**15-Methylpalmitic acid**

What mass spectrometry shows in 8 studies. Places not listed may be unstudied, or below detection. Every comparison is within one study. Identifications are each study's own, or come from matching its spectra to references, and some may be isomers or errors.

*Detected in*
- blood plasma (Homo sapiens) | 3 studies
- feces (Homo sapiens) | 2 studies
- blood serum (Homo sapiens) | 1 study
- liver (Homo sapiens) | 1 study
- cecal contents (Mus musculus) | 1 study
- cecal contents (Mus musculus with Clostridioides difficile) | 1 study
- blood plasma (Mus musculus) | 1 study